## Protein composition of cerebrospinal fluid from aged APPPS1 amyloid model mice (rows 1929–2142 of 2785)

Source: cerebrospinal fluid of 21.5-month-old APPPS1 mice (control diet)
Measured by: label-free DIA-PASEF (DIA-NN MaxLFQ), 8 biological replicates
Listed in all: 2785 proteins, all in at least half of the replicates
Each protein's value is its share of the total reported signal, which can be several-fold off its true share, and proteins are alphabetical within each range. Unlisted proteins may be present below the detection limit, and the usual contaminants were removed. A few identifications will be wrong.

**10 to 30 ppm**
Acads [Q07417]; Acp6 [Q8BP40]; Acss2 [Q9QXG4]; Adgre5 [Q9Z0M6]; Adissp [Q9D1K7]; Aip [O08915]; Akr1e2 [Q9DCT1]; Angpt2 [O35608]; Ank2 [Q8C8R3]; Anxa4 [P97429]; Anxa7 [Q07076]; Aox1 [O54754]; Arf6 [P62331]; Arsg [Q3TYD4]; Aspg [A0JNU3].
Atf6b [O35451]; Atg4b [Q8BGE6]; Atrn [Q9WU60]; Bag6 [Q9Z1R2]; Bax [Q07813]; Bcat2 [O35855]; Bche [Q03311]; Bdnf [P21237]; Boc [Q6AZB0]; Bola1 [Q9D8S9]; Ca4 [Q64444]; Calca [P70160]; Cap2 [Q9CYT6]; Cars1 [Q9ER72]; Ccer2 [J3QPU5].
Ces2e [Q8BK48]; Ckmt2 [Q6P8J7]; Clybl [Q8R4N0]; Cntn3 [Q07409]; Cpm [Q80V42]; Creld1 [Q91XD7]; Cryzl1 [Q921W4]; Ctbp1 [O88712]; Ctnna1 [P26231]; Cul1 [Q9WTX6]; Cyb5r3 [Q9DCN2]; Dbn1 [Q9QXS6]; Dctn3 [Q9Z0Y1]; Dcxr [Q91X52]; Ddi2 [A2ADY9].
Ddx6 [P54823]; Dnajb11 [Q99KV1]; Dnase1 [P49183]; Dnm2 [P39054]; Edc4 [Q3UJB9]; Eif2a [Q8BJW6]; Eif3l [Q8QZY1]; Emilin2 [Q8K482]; Enoph1 [Q8BGB7]; Eps15l1 [Q60902]; Erbb4 [Q61527]; Etfa [Q99LC5]; Ethe1 [Q9DCM0]; Ext2 [P70428]; FAM120A [Q6A0A9].
Fat1 [A0A1L1SQU7]; Fbxo2 [Q80UW2]; Fcgr1 [P26151]; Fcgr2 [P08101]; Fhod1 [Q6P9Q4]; Fkbp5 [Q64378]; Flrt1 [Q6RKD8]; Fn3krp [Q8K274]; G3bp1 [P97855]; Gabarapl2 [P60521]; Galnt7 [Q80VA0]; Gbp3 [Q61107]; Gbp9 [Q8BTS3]; Ggact [Q923B0]; Ggps1 [Q9WTN0].
Gmppa [Q922H4]; Gmpr [Q9DCZ1]; Gnpnat1 [Q9JK38]; Golim4 [Q8BXA1]; Gsk3b [Q9WV60]; Gspt1 [Q8R050]; Guk1 [Q64520]; H1-0 [P10922]; H6pd [Q8CFX1]; Hal [P35492]; Hapln4 [Q80WM4]; Havcr2 [Q8VIM0]; Hdgfl2 [Q3UMU9]; Hepacam [Q640R3]; Hgs [Q99LI8].
Hs1bp3 [Q3TC93]; Hsd17b12 [O70503]; Ifit2 [Q64112]; Ighv1-77 [A0A0B4J1M0]; Ighv1-78 [A0A075B674]; Ighv8-13 [A0A075B5Y0]; Igkv4-86 [A0A075B5L5]; Inpp1 [P49442]; Ipo5 [Q8BKC5]; Islr2 [Q5RKR3]; Itgb1 [P09055]; Kazald1 [Q8BJ66]; Kit [P05532]; Lars1 [Q8BMJ2]; Lgalsl [Q8VED9].
Lims2/Lims1 [Q91XD2]; Lrpap1 [P55302]; Lrrc47 [Q505F5]; Ly6c1 [P0CW02]; Ly6d [P35459]; Macf1 [Q9QXZ0]; Macroh2a1 [Q9QZQ8]; Magoh/Magohb [P61327]; Map2 [P20357]; Map2k6 [P70236]; Map6 [Q7TSJ2]; Masp2 [Q91WP0]; Mbnl1 [Q9JKP5]; Mical1 [Q8VDP3]; Miox [Q9QXN5].
Mmp19 [Q9JHI0]; Mmrn2 [A6H6E2]; Moxd1 [Q9CXI3]; Myl11 [P97457]; Nap1l4 [Q78ZA7]; Nccrp1 [G3X9C2]; Neb [A0A571BF58]; Nmt1 [O70310]; Nono [Q99K48]; Nrn1l [Q8C4W3]; Nt5c3a [Q9D020]; Nudcd2 [Q9CQ48]; Nudt2 [P56380]; Osbp [Q3B7Z2]; Pakap [O54931].
Parm1 [Q923D3]; Pcbd1 [P61458]; Pcdh19 [Q80TF3]; Pclo [Q9QYX7]; Pcyt2 [Q922E4]; Pdcd10 [Q8VE70]; Pdhb [Q9D051]; Pdlim1 [O70400]; Pf4 [Q9Z126]; Pla2g4a [P47713]; Plaa [P27612]; Plod2 [Q9R0B9]; Pof1b [Q8K4L4]; Pomc [P01193]; Ppa2 [Q91VM9].
Ppcs [Q8VDG5]; Ppp1r12a [Q9DBR7]; Ppp2r5d [Q7TNL5]; Ppp2r5e [Q61151]; Ppp3r1 [Q63810]; Prkar2a [P12367]; Psmc4 [P54775]; Psmd11 [Q8BG32]; Pter [Q60866]; Ptpn11 [P35235]; Pycard [Q9EPB4]; Pycr3 [Q9DCC4]; Rab34 [Q64008]; Rap1b [Q99JI6]; Rbm8a [Q9CWZ3].
Rcn3 [Q8BH97]; Rheb [Q921J2]; Rnf213 [E9Q555]; Rps27/Rps27l [Q6ZWU9]; Rtcb [Q99LF4]; Ruvbl1 [P60122]; S100a13 [P97352]; S100a9 [P31725]; Samd9l [Q69Z37]; Scgb1a1 [Q06318]; Scrn3 [Q3TMH2]; Sec23ip [Q6NZC7]; Sema3g [Q4LFA9]; Serpinb6b [O08804]; Sfpq [Q8VIJ6].
Slc25a5 [P51881]; Slitrk4 [Q810B8]; Slpi [P97430]; Snx27 [Q3UHD6]; Srp68 [Q8BMA6]; Stat3 [P42227]; Stat5b [P42232]; Stub1 [Q9WUD1]; Sub1 [P11031]; Sv2b [Q8BG39]; Synm [Q70IV5]; Syt2 [P46097]; Thbd [P15306]; Thbs1 [P35441]; Tmed10 [Q9D1D4].
Tmod2 [Q9JKK7]; Tns1 [E9Q0S6]; Tom1l2 [Q5SRX1]; Tpp2 [Q64514]; Trim28 [Q62318]; Trip10 [Q8CJ53]; Tsnax [Q9QZE7]; Uba2 [Q9Z1F9]; Uba6 [Q8C7R4]; Ube3a [O08759]; Ubxn1 [Q922Y1]; Upf1 [Q9EPU0]; Urod [P70697]; Vcan [Q62059]; Vwc2l [Q505H4].
Wdr11 [Q8K1X1]; Xpo7 [Q9EPK7]; Ybx1 [P62960]; Zfand6 [Q9DCH6].